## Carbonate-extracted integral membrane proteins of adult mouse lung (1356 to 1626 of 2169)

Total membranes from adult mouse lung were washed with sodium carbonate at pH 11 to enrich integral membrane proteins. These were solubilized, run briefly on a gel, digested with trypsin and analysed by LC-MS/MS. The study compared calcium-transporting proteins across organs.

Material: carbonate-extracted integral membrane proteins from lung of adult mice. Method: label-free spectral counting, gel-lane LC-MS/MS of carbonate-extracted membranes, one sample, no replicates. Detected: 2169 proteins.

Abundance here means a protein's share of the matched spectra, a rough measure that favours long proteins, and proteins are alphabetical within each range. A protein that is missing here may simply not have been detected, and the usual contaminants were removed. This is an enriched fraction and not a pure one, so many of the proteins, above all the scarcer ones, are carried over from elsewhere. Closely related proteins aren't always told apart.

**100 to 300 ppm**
- Aars1, Alanine--tRNA ligase, cytoplasmic | usual location: cytoplasm and nucleus
- Abcb4, Phosphatidylcholine translocator ABCB4 | usual location: cell membrane and apical cell membrane
- Abce1, ATP-binding cassette sub-family E member 1 | usual location: cytoplasm and mitochondrion
- Abhd17b, Alpha/beta hydrolase domain-containing protein 17B | usual location: cell membrane and recycling endosome membrane
- Acsl3, Fatty acid CoA ligase Acsl3 | usual location: mitochondrion and peroxisome
- Acss1, Acetyl-coenzyme A synthetase 2-like, mitochondrial | usual location: mitochondrion
- Actr10, Actin-related protein 10 | usual location: cytoplasm and cytoskeleton
- Adcy9, Adenylate cyclase type 9 | usual location: cell membrane
- Afg3l1, Mitochondrial inner membrane m-AAA protease component AFG3L1 | usual location: mitochondrion
- Agpat2, 1-acyl-sn-glycerol-3-phosphate acyltransferase beta | usual location: endoplasmic reticulum
- Ahcy, Adenosylhomocysteinase | usual location: cytoplasm and melanosome
- Ahsg, Alpha-2-HS-glycoprotein | usual location: secreted
- Aig1, Androgen-induced gene 1 protein | usual location: cell membrane
- Amfr, E3 ubiquitin-protein ligase AMFR | usual location: endoplasmic reticulum
- Anp32a, Acidic leucine-rich nuclear phosphoprotein 32 family member A | usual location: nucleus and cytoplasm
- Antxr2, Anthrax toxin receptor 2 | usual location: membrane
- Anxa7, Annexin A7
- Arf6, ADP-ribosylation factor 6 | usual location: cytoplasm and cytosol
- Arhgef12, Rho guanine nucleotide exchange factor 12 | usual location: cytoplasm and membrane
- Arl15, ADP-ribosylation factor-like protein 15
- Arl6ip1, ADP-ribosylation factor-like protein 6-interacting protein 1 | usual location: endomembrane system and endoplasmic reticulum
- Arl8a, ADP-ribosylation factor-like protein 8A | usual location: late endosome membrane and lysosome
- Armc1, Armadillo repeat-containing protein 1 | usual location: cytoplasm and mitochondrion
- Art4, Ecto-ADP-ribosyltransferase 4 | usual location: membrane and cell membrane
- Ass1, Argininosuccinate synthase | usual location: cytoplasm and cytosol
- Atp5f1d, ATP synthase F(1) complex subunit delta, mitochondrial | usual location: mitochondrion
- Atp5mj, ATP synthase F(0) complex subunit j, mitochondrial | usual location: mitochondrion
- Atp6v0a2, V-type proton ATPase 116 kDa subunit a 2 | usual location: cell membrane and endosome membrane
- Atp6v0c, V-type proton ATPase 16 kDa proteolipid subunit c | usual location: cytoplasmic vesicle and clathrin-coated vesicle membrane
- Bag2, BAG family molecular chaperone regulator 2
- Banf1, Barrier-to-autointegration factor | usual location: nucleus and chromosome
- Blvrb, Flavin reductase (NADPH) | usual location: cytoplasm
- Bri3bp, BRI3-binding protein | usual location: mitochondrion
- Cab39, Calcium-binding protein 39 | usual location: cytoplasm
- Cald1, Caldesmon 1
- Cd180, CD180 antigen | usual location: cell membrane
- Cdc42bpb, Serine/threonine-protein kinase MRCK beta | usual location: cytoplasm and cell membrane
- Cept1, Choline/ethanolaminephosphotransferase 1 | usual location: endoplasmic reticulum and nucleus
- Chdh, Choline dehydrogenase, mitochondrial | usual location: mitochondrion
- Clptm1l, Lipid scramblase CLPTM1L | usual location: endoplasmic reticulum
- Cnn1, Calponin-1
- Cnn2, Calponin-2
- Cnnm3, Metal transporter CNNM3 | usual location: cell membrane
- Col1a2, Collagen alpha-2(I) chain | usual location: secreted and extracellular space
- Copg1, Coatomer subunit gamma-1 | usual location: cytoplasm and cytosol
- Cox15, Heme A synthase COX15 | usual location: mitochondrion
- Cpne3, Copine-3 | usual location: nucleus and cytoplasm
- Cpox, Oxygen-dependent coproporphyrinogen-III oxidase, mitochondrial | usual location: mitochondrion
- Csgalnact2, Chondroitin sulfate N-acetylgalactosaminyltransferase 2 | usual location: Golgi
- Csnk1g3, Casein kinase I isoform gamma-3 | usual location: cytoplasm
- Ctdsp1, Carboxy-terminal domain RNA polymerase II polypeptide A small phosphatase 1 | usual location: nucleus
- Cttn, Src substrate cortactin | usual location: cytoplasm and cytoskeleton
- Cux1, Protein CASP | usual location: Golgi
- Cyfip2, Cytoplasmic FMR1-interacting protein 2 | usual location: cytoplasm and nucleus
- Cyp27a1, Sterol 26-hydroxylase, mitochondrial | usual location: mitochondrion
- Cyp2a5, Cytochrome P450 2A5 | usual location: endoplasmic reticulum and microsome membrane
- Cyp2e1, Cytochrome P450 2E1 | usual location: endoplasmic reticulum and microsome membrane
- Cyp4f14, Leukotriene-B4 omega-hydroxylase 3 | usual location: endoplasmic reticulum and microsome membrane
- Daglb, Diacylglycerol lipase-beta | usual location: cell membrane
- Dcn, Decorin | usual location: secreted and extracellular space
- Dctn2, Dynactin subunit 2 | usual location: cytoplasm and cytoskeleton
- Ddx5, Probable ATP-dependent RNA helicase DDX5 | usual location: nucleus and nucleolus
- Dhcr7, 7-dehydrocholesterol reductase | usual location: endoplasmic reticulum
- Dmd, Dystrophin | usual location: cell membrane and sarcolemma
- Dnpep, Aspartyl aminopeptidase | usual location: cytoplasm
- Dync1i2, Cytoplasmic dynein 1 intermediate chain 2 | usual location: cytoplasm and cytoskeleton
- Dynll1, Dynein light chain 1, cytoplasmic | usual location: cytoplasm and cytoskeleton
- Emc10, ER membrane protein complex subunit 10 | usual location: secreted and endoplasmic reticulum
- Eno3, Beta-enolase | usual location: cytoplasm
- Enpp3, Ectonucleotide pyrophosphatase/phosphodiesterase family member 3 | usual location: cell membrane and apical cell membrane
- Epn2, Epsin-2 | usual location: cytoplasm
- Ergic3, Endoplasmic reticulum-Golgi intermediate compartment protein 3 | usual location: endoplasmic reticulum and Golgi
- Erlec1, Endoplasmic reticulum lectin 1 | usual location: endoplasmic reticulum
- Esd, S-formylglutathione hydrolase | usual location: cytoplasm and cytoplasmic vesicle
- Exoc2, Exocyst complex component 2 | usual location: midbody and midbody ring
- Fads2, Acyl-CoA 6-desaturase | usual location: endoplasmic reticulum
- Fam210a, Protein FAM210A | usual location: membrane and mitochondrion
- Fhod1, FH1/FH2 domain-containing protein 1 | usual location: cytoplasm and cytosol
- Fmnl2, Formin-like protein 2
- G6pc3, Glucose-6-phosphatase 3 | usual location: endoplasmic reticulum
- Galnt1, Polypeptide N-acetylgalactosaminyltransferase 1 | usual location: Golgi and secreted
- Gatd3, Glutamine amidotransferase-like class 1 domain-containing protein 3, mitochondrial | usual location: mitochondrion
- Gda, Guanine deaminase
- Gdi1, Rab GDP dissociation inhibitor alpha | usual location: cytoplasm and Golgi
- Gimap1, GTPase IMAP family member 1 | usual location: endoplasmic reticulum and Golgi
- Gimap8, GTPase IMAP family member 8 | usual location: endoplasmic reticulum and Golgi
- Git1, ARF GTPase-activating protein GIT1 | usual location: cytoplasm and presynapse
- Gk, Glycerol kinase | usual location: mitochondrion and nucleus
- Glod4, Glyoxalase domain-containing protein 4 | usual location: mitochondrion
- Gm58354, Predicted gene, 58354
- Golga7, Golgin subfamily A member 7 | usual location: Golgi
- Golph3, Golgi phosphoprotein 3 | usual location: Golgi and mitochondrion
- Gosr1, Golgi SNAP receptor complex member 1 | usual location: Golgi
- Gpx3, Glutathione peroxidase 3 | usual location: secreted
- Gsta3, Glutathione S-transferase A3 | usual location: cytoplasm
- Gsta4, Glutathione S-transferase A4 | usual location: cytoplasm
- Gstt1, Glutathione S-transferase theta-1 | usual location: cytoplasm and nucleus
- Gypa, Glycophorin-A | usual location: membrane
- Gypc, Glycophorin-C | usual location: cell membrane
- H1-0, Histone H1.0 | usual location: nucleus and chromosome
- H2ac4, Histone H2A type 1-B | usual location: nucleus and chromosome
- Hars1, Histidine--tRNA ligase, cytoplasmic | usual location: cytoplasm
- Hccs, Holocytochrome c-type synthase | usual location: mitochondrion and membrane
- Hfe, Hereditary hemochromatosis protein homolog | usual location: cell membrane
- Hgsnat, Heparan-alpha-glucosaminide N-acetyltransferase | usual location: lysosome
- Hip1, Huntingtin-interacting protein 1 | usual location: cytoplasm and nucleus
- Homer3, Homer protein homolog 3 | usual location: cytoplasm and postsynaptic density
- Hpgd, 15-hydroxyprostaglandin dehydrogenase [NAD(+)] | usual location: cytoplasm
- Iars1, Isoleucine--tRNA ligase, cytoplasmic | usual location: cytoplasm and cytosol
- Idh3g, Isocitrate dehydrogenase [NAD] subunit gamma 1, mitochondrial | usual location: mitochondrion
- Ighg2c, Immunoglobulin heavy constant gamma 2C
- Igk, Igk protein
- Ikbip, Inhibitor of nuclear factor kappa-B kinase-interacting protein | usual location: endoplasmic reticulum
- Irgm2, Immunity-related GTPase family M protein 2 | usual location: cytoplasmic vesicle membrane and Golgi
- Itga9, Integrin alpha-9 | usual location: membrane
- Kank3, KN motif and ankyrin repeat domain-containing protein 3
- Kctd12, BTB/POZ domain-containing protein KCTD12 | usual location: presynaptic cell membrane and postsynaptic cell membrane
- Kiaa2013, Uncharacterized protein KIAA2013 | usual location: membrane
- Lap3, Cytosol aminopeptidase | usual location: cytoplasm
- Lclat1, Lysocardiolipin acyltransferase 1 | usual location: endoplasmic reticulum
- Lifr, Leukemia inhibitory factor receptor | usual location: cell membrane and secreted
- Lyz2, Lysozyme C-2 | usual location: secreted
- Mal2, Protein MAL2 | usual location: cell membrane and apical cell membrane
- Man1a1, Mannosyl-oligosaccharide 1,2-alpha-mannosidase IA | usual location: Golgi
- Marcks, Myristoylated alanine-rich C-kinase substrate | usual location: cell membrane and cytoplasm
- Mbp, Myelin basic protein | usual location: myelin membrane and cytoplasm
- Mfap4, Microfibril-associated glycoprotein 4 | usual location: secreted and extracellular space
- Mfsd10, Major facilitator superfamily domain-containing protein 10 | usual location: nucleus and cell membrane
- Micu2, Calcium uptake protein 2, mitochondrial | usual location: mitochondrion
- Mmrn1, Multimerin-1 | usual location: secreted
- Ms4a1, B-lymphocyte antigen CD20 | usual location: cell membrane
- Msln, Mesothelin | usual location: cell membrane and Golgi
- mt-Nd2, NADH-ubiquinone oxidoreductase chain 2 | usual location: mitochondrion
- Mtnd1, NADH-ubiquinone oxidoreductase chain 1 | usual location: mitochondrion
- Muc1, Mucin-1 | usual location: apical cell membrane and cell membrane
- Myl12a, Myosin, light chain 12A, regulatory, non-sarcomeric
- Nap1l1, Nucleosome assembly protein 1-like 1 | usual location: nucleus and cytoplasm
- Napa, Alpha-soluble NSF attachment protein | usual location: cell membrane
- Ndufa11, NADH dehydrogenase [ubiquinone] 1 alpha subcomplex subunit 11 | usual location: mitochondrion
- Ndufb3, NADH dehydrogenase [ubiquinone] 1 beta subcomplex subunit 3 | usual location: mitochondrion
- Ndufb7, NADH dehydrogenase [ubiquinone] 1 beta subcomplex subunit 7 | usual location: mitochondrion
- Ndufs5, NADH dehydrogenase [ubiquinone] iron-sulfur protein 5 | usual location: mitochondrion
- Nectin2, Nectin-2 | usual location: cell membrane
- Nucb2, Nucleobindin-2 | usual location: cytoplasm and perikaryon
- Ocln, Occludin | usual location: cell membrane and cell junction
- Opa3, Optic atrophy 3 protein homolog | usual location: mitochondrion
- Oxa1l, Mitochondrial inner membrane protein OXA1L | usual location: mitochondrion
- Pabpc1, Polyadenylate-binding protein 1 | usual location: cytoplasm and stress granule
- Pacsin2, Protein kinase C and casein kinase substrate in neurons protein 2 | usual location: cytoplasm and cytoskeleton
- Pag1, Phosphoprotein associated with glycosphingolipid-enriched microdomains 1 | usual location: cell membrane
- Parvb, Beta-parvin | usual location: cell junction and focal adhesion
- Pdlim5, PDZ and LIM domain protein 5 | usual location: postsynaptic density and presynapse
- Pfkm, ATP-dependent 6-phosphofructokinase, muscle type | usual location: cytoplasm and cell projection
- Pi4ka, Phosphatidylinositol 4-kinase alpha | usual location: cytoplasm and cell membrane
- Pitpnm2, Membrane-associated phosphatidylinositol transfer protein 2 | usual location: endomembrane system and cytoplasm
- Pkp2, Plakophilin-2 | usual location: nucleus and cell junction
- Plau, Urokinase-type plasminogen activator | usual location: secreted
- Plin3, Perilipin-3 | usual location: lipid droplet and endosome membrane
- Plxnb1, Plexin-B1 | usual location: cell membrane
- Pnpla6, Patatin-like phospholipase domain-containing protein 6 | usual location: endoplasmic reticulum
- Pnpla8, Calcium-independent phospholipase A2-gamma | usual location: endoplasmic reticulum and mitochondrion
- Ppp3ca, Protein phosphatase 3 catalytic subunit alpha | usual location: cytoplasm and cell membrane
- Prdx5, Peroxiredoxin-5, mitochondrial | usual location: mitochondrion and cytoplasm
- Prelp, Prolargin | usual location: secreted and extracellular space
- Prkca, Protein kinase C alpha type | usual location: cytoplasm and cell membrane
- Prkch, Protein kinase C eta type | usual location: cytoplasm
- Prkd2, Serine/threonine-protein kinase D2 | usual location: cytoplasm and cell membrane
- Psma4, Proteasome subunit alpha type-4 | usual location: cytoplasm and nucleus
- Psmb2, Proteasome subunit beta type-2 | usual location: cytoplasm and nucleus
- Psmb3, Proteasome subunit beta type-3 | usual location: cytoplasm and nucleus
- Psmc6, 26S proteasome regulatory subunit 10B | usual location: cytoplasm and nucleus
- Psmd11, 26S proteasome non-ATPase regulatory subunit 11
- Psmd12, 26S proteasome non-ATPase regulatory subunit 12
- Psmd2, 26S proteasome non-ATPase regulatory subunit 2
- Psmd6, 26S proteasome non-ATPase regulatory subunit 6
- Psmd7, 26S proteasome non-ATPase regulatory subunit 7
- Ptpn6, Tyrosine-protein phosphatase non-receptor type 6 | usual location: cytoplasm and nucleus
- Pxmp2, Peroxisomal membrane protein 2 | usual location: peroxisome
- Pygb, Glycogen phosphorylase, brain form
- Rab13, Ras-related protein Rab-13 | usual location: cell membrane and cytoplasmic vesicle membrane
- Rab25, Ras-related protein Rab-25 | usual location: cell membrane and cell projection
- Rab9a, Ras-related protein Rab-9A | usual location: cell membrane and endoplasmic reticulum
- Ramp2, Receptor activity-modifying protein 2 | usual location: cell membrane
- Rap2b, Ras-related protein Rap-2b | usual location: recycling endosome membrane
- Rars1, Arginine--tRNA ligase, cytoplasmic | usual location: cytoplasm and cytosol
- Rdh10, Retinol dehydrogenase 10 | usual location: microsome membrane and endoplasmic reticulum
- Reep5, Receptor expression-enhancing protein 5 | usual location: endoplasmic reticulum and sarcoplasmic reticulum membrane
- Rhot2, Mitochondrial Rho GTPase 2 | usual location: mitochondrion
- Rnh1, Ribonuclease inhibitor | usual location: cytoplasm and nucleus
- Rpl23, Large ribosomal subunit protein uL14 | usual location: cytoplasm
- Rpl23a, Large ribosomal subunit protein uL23 | usual location: cytoplasm and nucleus
- Rpl27, Large ribosomal subunit protein eL27 | usual location: cytoplasm and cytosol
- Rpl27a, Large ribosomal subunit protein uL15 | usual location: cytoplasm
- Rpl35a, Large ribosomal subunit protein eL33 | usual location: cytoplasm
- Rpl8, Large ribosomal subunit protein uL2 | usual location: cytoplasm
- Rps13, Small ribosomal subunit protein uS15 | usual location: cytoplasm and nucleus
- Rps5, Small ribosomal subunit protein uS7 | usual location: cytoplasm and nucleus
- S100a11, Protein S100-A11 | usual location: cytoplasm and nucleus
- S100a8, Protein S100-A8 | usual location: secreted and cytoplasm
- Scamp2, Secretory carrier-associated membrane protein 2 | usual location: Golgi and recycling endosome membrane
- Scd1, Acyl-CoA desaturase 1 | usual location: endoplasmic reticulum and microsome membrane
- Scfd2, Sec1 family domain-containing protein 2
- Scn3b, Sodium channel regulatory subunit beta-3 | usual location: cell membrane
- Sdhd, Succinate dehydrogenase [ubiquinone] cytochrome b small subunit, mitochondrial | usual location: mitochondrion
- Sdr39u1, Epimerase family protein SDR39U1
- Sec11c, Signal peptidase complex catalytic subunit SEC11C | usual location: endoplasmic reticulum
- Sema4a, Semaphorin-4A | usual location: cell membrane
- Septin4, Septin-4 | usual location: cytoplasm and cell projection
- Septin9, Septin-9 | usual location: cytoplasm and cytoskeleton
- Serinc3, Serine incorporator 3 | usual location: cell membrane and Golgi
- Serpinc1, Antithrombin-III | usual location: secreted and extracellular space
- Sftpd, Pulmonary surfactant-associated protein D | usual location: secreted and extracellular space
- Sfxn5, Sideroflexin-5 | usual location: mitochondrion
- Skt, Sickle tail protein | usual location: cytoplasm and cytoskeleton
- Slc1a5, Neutral amino acid transporter B(0) | usual location: cell membrane and melanosome
- Slc22a18, Solute carrier family 22 member 18
- Slc23a2, Solute carrier family 23 member 2 | usual location: cell membrane
- Slc25a16, Solute carrier family 25 member 16 | usual location: mitochondrion
- Slc25a17, Peroxisomal membrane protein PMP34 | usual location: cytoplasm and peroxisome
- Slc25a32, Solute carrier family 25 member 32 | usual location: mitochondrion
- Slc25a42, Mitochondrial coenzyme A transporter SLC25A42 | usual location: mitochondrion
- Slc30a7, Zinc transporter 7 | usual location: Golgi and cytoplasmic vesicle
- Slc6a2, Sodium-dependent noradrenaline transporter | usual location: cell membrane and cell projection
- Slk, STE20-like serine/threonine-protein kinase | usual location: cytoplasm
- Smpd2, Sphingomyelin phosphodiesterase 2 | usual location: cell membrane
- Smpd4, Sphingomyelin phosphodiesterase 4 | usual location: endoplasmic reticulum and Golgi
- Snx1, Sorting nexin-1 | usual location: endosome membrane and Golgi
- Sod1, Superoxide dismutase [Cu-Zn] | usual location: cytoplasm and nucleus
- Srd5a3, Polyprenal reductase | usual location: endoplasmic reticulum
- Srp54, Signal recognition particle subunit SRP54 | usual location: nucleus and cytoplasm
- Ssr4, Translocon-associated protein subunit delta | usual location: endoplasmic reticulum
- Stim2, Stromal interaction molecule 2 | usual location: endoplasmic reticulum
- Stk24, Serine/threonine-protein kinase 24 | usual location: cytoplasm and nucleus
- Stx11, Syntaxin-11 | usual location: membrane and Golgi
- Stx18, Syntaxin-18 | usual location: endoplasmic reticulum and Golgi
- Stx6, Syntaxin-6 | usual location: Golgi and recycling endosome membrane
- Susd2, Sushi domain-containing protein 2 | usual location: cell membrane
- Sypl1, Synaptophysin-like protein 1 | usual location: cytoplasmic vesicle membrane and melanosome
- Sytl4, Synaptotagmin-like protein 4 | usual location: membrane and cytoplasmic vesicle
- Tacstd2, Tumor-associated calcium signal transducer 2 | usual location: membrane
- Taldo1, Transaldolase | usual location: nucleus and cytoplasm
- Tapbpl, Tapasin-related protein | usual location: cell membrane and endoplasmic reticulum
- Thy1, Thy-1 membrane glycoprotein | usual location: cell membrane
- Timm23, Mitochondrial import inner membrane translocase subunit Tim23 | usual location: mitochondrion
- Tm9sf1, Transmembrane 9 superfamily member 1 | usual location: lysosome and cytoplasmic vesicle
- Tmco1, Calcium load-activated calcium channel | usual location: endoplasmic reticulum and Golgi
- Tmed3, Transmembrane emp24 domain-containing protein 3 | usual location: endoplasmic reticulum and Golgi
- Tmed5, Transmembrane emp24 domain-containing protein 5 | usual location: endoplasmic reticulum and Golgi
- Tmem135, Transmembrane protein 135 | usual location: mitochondrion and peroxisome
- Tmem165, Putative divalent cation/proton antiporter TMEM165 | usual location: Golgi
- Tmem63a, Mechanosensitive cation channel TMEM63A | usual location: lysosome and early endosome membrane
- Tmem65, Transmembrane protein 65 | usual location: cell membrane and mitochondrion
- Tmem87a, Transmembrane protein 87A | usual location: cell membrane and Golgi
- Tmx4, Thioredoxin-related transmembrane protein 4 | usual location: nucleus and endoplasmic reticulum
- Tor3a, Torsin-3A | usual location: cytoplasm and endoplasmic reticulum
- Tpm3-rs7, Tropomyosin 3, related sequence 7
- Treml1, Trem-like transcript 1 protein | usual location: cell membrane and cytoplasm
- Tspan14, Tetraspanin-14 | usual location: cell membrane
- Tspan9, Tetraspanin-9 | usual location: membrane
- Tuba4a, Tubulin alpha-4A chain | usual location: cytoplasm and cytoskeleton
- Tusc3, Dolichyl-diphosphooligosaccharide--protein glycosyltransferase subunit TUSC3 | usual location: endoplasmic reticulum
- Twf1, Twinfilin-1 | usual location: cytoplasm and cytoskeleton
- Txndc5, Thioredoxin domain-containing protein 5 | usual location: endoplasmic reticulum
- Ugp2, UTP--glucose-1-phosphate uridylyltransferase | usual location: cytoplasm
- Unc45a, Protein unc-45 homolog A | usual location: cytoplasm and perinuclear region
- Vasp, Vasodilator-stimulated phosphoprotein | usual location: cytoplasm and cytoskeleton
- Vkorc1l1, Vitamin K epoxide reductase complex subunit 1-like protein 1 | usual location: endoplasmic reticulum
- Vti1a, Vesicle transport through interaction with t-SNAREs homolog 1A | usual location: Golgi
- Wasf2, Actin-binding protein WASF2 | usual location: cytoplasm and cytoskeleton
- Yipf3, Protein YIPF3 | usual location: cell membrane and Golgi
- Zyx, Zyxin | usual location: cytoplasm and cytoskeleton